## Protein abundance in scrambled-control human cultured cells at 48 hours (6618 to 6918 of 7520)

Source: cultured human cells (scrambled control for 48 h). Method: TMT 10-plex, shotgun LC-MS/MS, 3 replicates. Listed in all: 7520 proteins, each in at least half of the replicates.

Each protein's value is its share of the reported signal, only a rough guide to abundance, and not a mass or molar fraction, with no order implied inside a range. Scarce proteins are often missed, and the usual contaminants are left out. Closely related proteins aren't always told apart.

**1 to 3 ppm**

| Gene | Name |
| --- | --- |
| ABTB2 | Ankyrin repeat and BTB/POZ domain-containing protein 2 |
| AGPAT5 | 1-acyl-sn-glycerol-3-phosphate acyltransferase epsilon |
| ALKBH3 | Alpha-ketoglutarate-dependent dioxygenase alkB homolog 3 |
| AP5B1 | AP-5 complex subunit beta-1 |
| ARHGAP26 | Rho GTPase-activating protein 26 |
| ARL15 | ADP-ribosylation factor-like protein 15 |
| ARNT | Aryl hydrocarbon receptor nuclear translocator |
| ASDURF | ASNSD1 upstream open reading frame protein |
| BAHD1 | Bromo adjacent homology domain-containing 1 protein |
| BCORL1 | BCL-6 corepressor-like protein 1 |
| C2orf49 | Ashwin |
| CALHM2 | Calcium homeostasis modulator protein 2 |
| CAMLG | Guided entry of tail-anchored proteins factor CAMLG |
| CASP2 | Caspase-2 |
| CCDC174 | Coiled-coil domain-containing protein 174 |
| CCDC82 | Coiled-coil domain-containing protein 82 |
| CCDC97 | Coiled-coil domain-containing protein 97 |
| CCNB2 | G2/mitotic-specific cyclin-B2 |
| CCSER2 | Serine-rich coiled-coil domain-containing protein 2 |
| CDAN1 | Codanin-1 |
| CDKN2AIPNL | CDKN2AIP N-terminal-like protein |
| CEP120 | Centrosomal protein of 120 kDa |
| CERK | Ceramide kinase |
| CFH | Complement factor H |
| CHCHD1 | Small ribosomal subunit protein mS37 |
| CLK1 | Dual specificity protein kinase CLK1 |
| CNOT6L | CCR4-NOT transcription complex subunit 6-like |
| COG8 | Conserved oligomeric Golgi complex subunit 8 |
| COQ7 | NADPH-dependent 3-demethoxyubiquinone 3-hydroxylase, mitochondrial |
| CPM | Carboxypeptidase M |
| DPH7 | Diphthine methyltransferase |
| DYNLT3 | Dynein light chain Tctex-type 3 |
| EIF2AK3 | Eukaryotic translation initiation factor 2-alpha kinase 3 |
| ENTPD7 | Ectonucleoside triphosphate diphosphohydrolase 7 |
| ERCC1 | DNA excision repair protein ERCC-1 |
| FAM3A | Protein FAM3A |
| FANCG | Fanconi anemia group G protein |
| FBXO9 | F-box only protein 9 |
| FOXP4 | Forkhead box protein P4 |
| FPGS | Folylpolyglutamate synthase, mitochondrial |
| GAS2L3 | GAS2-like protein 3 |
| GBA2 | Non-lysosomal glucosylceramidase |
| GCAT | 2-amino-3-ketobutyrate coenzyme A ligase, mitochondrial |
| GSTCD | Glutathione S-transferase C-terminal domain-containing protein |
| HDHD3 | Haloacid dehalogenase-like hydrolase domain-containing protein 3 |
| HSCB | Iron-sulfur cluster co-chaperone protein HscB |
| HYAL2 | Hyaluronidase-2 |
| ICE2 | Little elongation complex subunit 2 |
| ILDR2 | Immunoglobulin-like domain-containing receptor 2 |
| IQCB1 | IQ calmodulin-binding motif-containing protein 1 |
| JKAMP | JNK1/MAPK8-associated membrane protein |
| KCNN4 | Intermediate conductance calcium-activated potassium channel protein 4 |
| KCTD21 | BTB/POZ domain-containing protein KCTD21 |
| KIF7 | Kinesin-like protein KIF7 |
| KRIT1 | Krev interaction trapped protein 1 |
| LENG9 | Leukocyte receptor cluster member 9 |
| LHFPL2 | LHFPL tetraspan subfamily member 2 protein |
| LIAS | Lipoyl synthase, mitochondrial |
| MAP3K6 | Mitogen-activated protein kinase kinase kinase 6 |
| MARVELD1 | MARVEL domain-containing protein 1 |
| MBD2 | Methyl-CpG-binding domain protein 2 |
| MBTPS1 | Membrane-bound transcription factor site-1 protease |
| METTL18 | Histidine protein methyltransferase 1 homolog |
| MFSD5 | Molybdate-anion transporter |
| MKRN1 | E3 ubiquitin-protein ligase makorin-1 |
| MRPS21 | Small ribosomal subunit protein bS21m |
| NHS | Actin remodeling regulator NHS |
| ODF2 | Outer dense fiber protein 2 |
| OSCP1 | Protein OSCP1 |
| PACC1 | Proton-activated chloride channel |
| PAPOLG | Poly(A) polymerase gamma |
| PDF | Peptide deformylase, mitochondrial |
| PHF21A | PHD finger protein 21A |
| PLCD1 | 1-phosphatidylinositol 4,5-bisphosphate phosphodiesterase delta-1 |
| PLLP | Plasmolipin |
| PPP1R14B | Protein phosphatase 1 regulatory subunit 14B |
| PRKCE | Protein kinase C epsilon type |
| PTOV1 | Prostate tumor-overexpressed gene 1 protein |
| PTPMT1 | Phosphatidylglycerophosphatase and protein-tyrosine phosphatase 1 |
| RAD54B | DNA repair and recombination protein RAD54B |
| RBL2 | Retinoblastoma-like protein 2 |
| RBPMS | RNA-binding protein with multiple splicing |
| RECQL4 | ATP-dependent DNA helicase Q4 |
| RNF130 | E3 ubiquitin-protein ligase RNF130 |
| RNF166 | E3 ubiquitin-protein ligase RNF166 |
| RNF169 | E3 ubiquitin-protein ligase RNF169 |
| RRAD | GTP-binding protein RAD |
| SDCCAG8 | Serologically defined colon cancer antigen 8 |
| SECISBP2 | Selenocysteine insertion sequence-binding protein 2 |
| SFXN4 | Sideroflexin-4 |
| SLC25A21 | Mitochondrial 2-oxodicarboxylate carrier |
| SLC25A33 | Solute carrier family 25 member 33 |
| SLC25A44 | Solute carrier family 25 member 44 |
| SLIT2 | Slit homolog 2 protein |
| SPICE1 | Spindle and centriole-associated protein 1 |
| SRXN1 | Sulfiredoxin-1 |
| STARD7 | StAR-related lipid transfer protein 7, mitochondrial |
| STX1A | Syntaxin-1A |
| STX2 | Syntaxin-2 |
| TAF5L | TAF5-like RNA polymerase II p300/CBP-associated factor-associated factor 65 kDa subunit 5L |
| TANGO6 | Transport and Golgi organization protein 6 homolog |
| TECPR1 | Tectonin beta-propeller repeat-containing protein 1 |
| TEDC1 | Tubulin epsilon and delta complex protein 1 |
| THTPA | Thiamine-triphosphatase |
| TIMM10B | Mitochondrial import inner membrane translocase subunit Tim10 B |
| TNRC6C | Trinucleotide repeat-containing gene 6C protein |
| TPMT | Thiopurine S-methyltransferase |
| TRIM14 | Tripartite motif-containing protein 14 |
| TSTD2 | Thiosulfate sulfurtransferase/rhodanese-like domain-containing protein 2 |
| TYW5 | tRNA wybutosine-synthesizing protein 5 |
| UBE2F | NEDD8-conjugating enzyme UBE2F |
| ULK1 | Serine/threonine-protein kinase ULK1 |
| USP20 | Ubiquitin carboxyl-terminal hydrolase 20 |
| USP53 | Ubiquitin carboxyl-terminal hydrolase 53 |
| VASN | Vasorin |
| VIPR1 | Vasoactive intestinal polypeptide receptor 1 |
| VPS13D | Intermembrane lipid transfer protein VPS13D |
| ZBTB2 | Zinc finger and BTB domain-containing protein 2 |
| ZC3H12A | Endoribonuclease ZC3H12A |
| ZFYVE9 | Zinc finger FYVE domain-containing protein 9 |
| ZNF143 | Zinc finger protein 143 |
| ZZZ3 | ZZ-type zinc finger-containing protein 3 |

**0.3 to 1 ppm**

| Symbol | Protein name |
| --- | --- |
| ABCC10 | ATP-binding cassette sub-family C member 10 |
| ABHD4 | (Lyso)-N-acylphosphatidylethanolamine lipase |
| ACADS | Short-chain specific acyl-CoA dehydrogenase, mitochondrial |
| ADCK5 | Uncharacterized aarF domain-containing protein kinase 5 |
| ADCY9 | Adenylate cyclase type 9 |
| ADGRA3 | Adhesion G protein-coupled receptor A3 |
| AMMECR1 | Nuclear protein AMMECR1 |
| AMOTL1 | Angiomotin-like protein 1 |
| ANGEL2 | Protein angel homolog 2 |
| ANKRD27 | Ankyrin repeat domain-containing protein 27 |
| ANKRD40 | Ankyrin repeat domain-containing protein 40 |
| ANKZF1 | tRNA endonuclease ANKZF1 |
| APH1A | Gamma-secretase subunit APH-1A |
| ARID4A | AT-rich interactive domain-containing protein 4A |
| ARL13B | ADP-ribosylation factor-like protein 13B |
| ASNSD1 | Asparagine synthetase domain-containing protein 1 |
| ATXN3 | Ataxin-3 |
| AXIN1 | Axin-1 |
| BARGIN | Bargin |
| BTBD10 | BTB/POZ domain-containing protein 10 |
| C1orf43 | Protein C1orf43 |
| CANT1 | Soluble calcium-activated nucleotidase 1 |
| CCDC71L | Coiled-coil domain-containing protein 71L |
| CCNC | Cyclin-C |
| CDC6 | Cell division control protein 6 homolog |
| CDR2L | Cerebellar degeneration-related protein 2-like |
| CEP43 | Centrosomal protein 43 |
| CGRRF1 | Cell growth regulator with RING finger domain protein 1 |
| CHEK2 | Serine/threonine-protein kinase Chk2 |
| CHST10 | Carbohydrate sulfotransferase 10 |
| CIC | Protein capicua homolog |
| CLASRP | CLK4-associating serine/arginine rich protein |
| CLDN4 | Claudin-4 |
| CNOT6 | CCR4-NOT transcription complex subunit 6 |
| CNTNAP3B | Contactin-associated protein-like 3B |
| COMMD1 | COMM domain-containing protein 1 |
| COQ5 | 2-methoxy-6-polyprenyl-1,4-benzoquinol methylase, mitochondrial |
| COQ8B | Atypical kinase COQ8B, mitochondrial |
| CRADD | Death domain-containing protein CRADD |
| CSF1 | Macrophage colony-stimulating factor 1 |
| CTDSPL | CTD small phosphatase-like protein |
| CTNNBIP1 | Beta-catenin-interacting protein 1 |
| CUSTOS | Protein CUSTOS |
| CUTC | Copper homeostasis protein cutC homolog |
| DCAF15 | DDB1- and CUL4-associated factor 15 |
| DDX31 | ATP-dependent DNA helicase DDX31 |
| DESI1 | Desumoylating isopeptidase 1 |
| DSCC1 | Sister chromatid cohesion protein DCC1 |
| DUSP5 | Dual specificity protein phosphatase 5 |
| EEF1AKMT2 | EEF1A lysine methyltransferase 2 |
| EIF4EBP1 | Eukaryotic translation initiation factor 4E-binding protein 1 |
| ENTR1 | Endosome-associated-trafficking regulator 1 |
| EVI2A | Protein EVI2A |
| EYA3 | Protein phosphatase EYA3 |
| FAM200C | Protein FAM200C |
| FAS | Tumor necrosis factor receptor superfamily member 6 |
| FASTKD3 | FAST kinase domain-containing protein 3, mitochondrial |
| FOXJ3 | Forkhead box protein J3 |
| FRAS1 | Extracellular matrix organizing protein FRAS1 |
| GINS1 | DNA replication complex GINS protein PSF1 |
| GINS2 | DNA replication complex GINS protein PSF2 |
| GLIPR2 | Golgi-associated plant pathogenesis-related protein 1 |
| GNG11 | Guanine nucleotide-binding protein G(I)/G(S)/G(O) subunit gamma-11 |
| GNPTAB | N-acetylglucosamine-1-phosphotransferase subunits alpha/beta |
| GRAMD4 | GRAM domain-containing protein 4 |
| GRK5 | G protein-coupled receptor kinase 5 |
| GTF3A | Transcription factor IIIA |
| HIKESHI | Protein Hikeshi |
| HJURP | Holliday junction recognition protein |
| HUS1 | Checkpoint protein HUS1 |
| HYLS1 | Centriolar and ciliogenesis-associated protein HYLS1 |
| IFFO2 | Intermediate filament family orphan 2 |
| IL13RA2 | Interleukin-13 receptor subunit alpha-2 |
| IMP3 | U3 small nucleolar ribonucleoprotein protein IMP3 |
| ISCA1 | Iron-sulfur cluster assembly 1 homolog, mitochondrial |
| ISYNA1 | Inositol-3-phosphate synthase 1 |
| KANSL2 | KAT8 regulatory NSL complex subunit 2 |
| KAZN | Kazrin |
| KDM4D | Lysine-specific demethylase 4D |
| KIF3C | Kinesin-like protein KIF3C |
| KLHL20 | Kelch-like protein 20 |
| KLHL36 | Kelch-like protein 36 |
| KXD1 | KxDL motif-containing protein 1 |
| LDB1 | LIM domain-binding protein 1 |
| LGALSL | Galectin-related protein |
| LHFPL6 | LHFPL tetraspan subfamily member 6 protein |
| LOX | Protein-lysine 6-oxidase |
| LRRN1 | Leucine-rich repeat neuronal protein 1 |
| MAF1 | Repressor of RNA polymerase III transcription MAF1 homolog |
| MAMLD1 | Mastermind-like domain-containing protein 1 |
| MAPK7 | Mitogen-activated protein kinase 7 |
| MARF1 | Meiosis regulator and mRNA stability factor 1 |
| MBD4 | Methyl-CpG-binding domain protein 4 |
| MECR | Enoyl-[acyl-carrier-protein] reductase, mitochondrial |
| MERTK | Tyrosine-protein kinase Mer |
| METTL6 | tRNA N(3)-cytidine methyltransferase METTL6 |
| MFSD12 | Major facilitator superfamily domain-containing protein 12 |
| MLLT10 | Protein AF-10 |
| MSLN | Mesothelin |
| MTG2 | Mitochondrial ribosome-associated GTPase 2 |
| NEK3 | Serine/threonine-protein kinase Nek3 |
| NFKBIA | NF-kappa-B inhibitor alpha |
| NLRC5 | Protein NLRC5 |
| NOCT | Nocturnin |
| NRSN2 | Neurensin-2 |
| NUFIP1 | FMR1-interacting protein NUFIP1 |
| OGFRL1 | Opioid growth factor receptor-like protein 1 |
| PIGC | Phosphatidylinositol N-acetylglucosaminyltransferase subunit C |
| PIP4P2 | Type 2 phosphatidylinositol 4,5-bisphosphate 4-phosphatase |
| PLA2G12A | Group XIIA secretory phospholipase A2 |
| PLXDC2 | Plexin domain-containing protein 2 |
| PNISR | Arginine/serine-rich protein PNISR |
| PNPLA2 | Patatin-like phospholipase domain-containing protein 2 |
| POLB | DNA polymerase beta |
| POLR2J | DNA-directed RNA polymerase II subunit RPB11-a |
| POLR3D | DNA-directed RNA polymerase III subunit RPC4 |
| PPCDC | Phosphopantothenoylcysteine decarboxylase |
| PRAG1 | Inactive tyrosine-protein kinase PRAG1 |
| PRMT6 | Protein arginine N-methyltransferase 6 |
| PRSS23 | Serine protease 23 |
| PTTG1 | Securin |
| RBM18 | Probable RNA-binding protein 18 |
| RGL2 | Ral guanine nucleotide dissociation stimulator-like 2 |
| RGS7 | Regulator of G-protein signaling 7 |
| RP9 | Retinitis pigmentosa 9 protein |
| S100A3 | Protein S100-A3 |
| SAMD1 | Sterile alpha motif domain-containing protein 1 |
| SELENOK | Selenoprotein K |
| SESN1 | Sestrin-1 |
| SGSM3 | Small G protein signaling modulator 3 |
| SH3RF1 | E3 ubiquitin-protein ligase SH3RF1 |
| SHQ1 | Protein SHQ1 homolog |
| SLC11A2 | Natural resistance-associated macrophage protein 2 |
| SLC25A17 | Peroxisomal membrane protein PMP34 |
| SLC38A7 | Sodium-coupled neutral amino acid transporter 7 |
| SLC38A9 | Neutral amino acid transporter 9 |
| SLCO3A1 | Solute carrier organic anion transporter family member 3A1 |
| SMIM8 | Small integral membrane protein 8 |
| SOCS2 | Suppressor of cytokine signaling 2 |
| SPRED2 | Sprouty-related, EVH1 domain-containing protein 2 |
| ST3GAL4 | CMP-N-acetylneuraminate-beta-galactosamide-alpha-2,3-sialyltransferase 4 |
| STING1 | Stimulator of interferon genes protein |
| STRADA | STE20-related kinase adapter protein alpha |
| TADA3 | Transcriptional adapter 3 |
| TBCK | TBC domain-containing protein kinase-like protein |
| TCEA3 | Transcription elongation factor A protein 3 |
| TCHP | Trichoplein keratin filament-binding protein |
| TCTN3 | Tectonic-3 |
| TIMMDC1 | Complex I assembly factor TIMMDC1, mitochondrial |
| TK2 | Thymidine kinase 2, mitochondrial |
| TLK1 | Serine/threonine-protein kinase tousled-like 1 |
| TLR2 | Toll-like receptor 2 |
| TMEM102 | Transmembrane protein 102 |
| TMEM143 | Transmembrane protein 143 |
| TMEM259 | Membralin |
| TMEM53 | Transmembrane protein 53 |
| TMEM63A | Mechanosensitive cation channel TMEM63A |
| TOX | Thymocyte selection-associated high mobility group box protein TOX |
| TRIM34 | E3 ubiquitin-protein ligase TRIM34 |
| TRPM4 | Transient receptor potential cation channel subfamily M member 4 |
| UBL3 | Ubiquitin-like protein 3 |
| UQCC5 | Ubiquinol-cytochrome c reductase complex assembly factor 5 |
| VCPKMT | Protein N-lysine methyltransferase METTL21D |
| WASF3 | Actin-binding protein WASF3 |
| WDR24 | GATOR2 complex protein WDR24 |
| XIRP2 | Xin actin-binding repeat-containing protein 2 |
| ZFYVE26 | Zinc finger FYVE domain-containing protein 26 |
| ZFYVE27 | Protrudin |
| ZHX2 | Zinc fingers and homeoboxes protein 2 |
| ZMYND19 | Zinc finger MYND domain-containing protein 19 |
| ZNF121 | Zinc finger protein 121 |
| ZNF174 | Zinc finger protein 174 |
| ZNF318 | Zinc finger protein 318 |
| ZNF581 | Zinc finger protein 581 |
| ZNF655 | Zinc finger protein 655 |
| ZNF830 | Zinc finger protein 830 |
| ZNRF2 | E3 ubiquitin-protein ligase ZNRF2 |
| ZSCAN26 | Zinc finger and SCAN domain-containing protein 26 |
| ZWINT | Outer kinetochore KNL1 complex subunit ZWINT |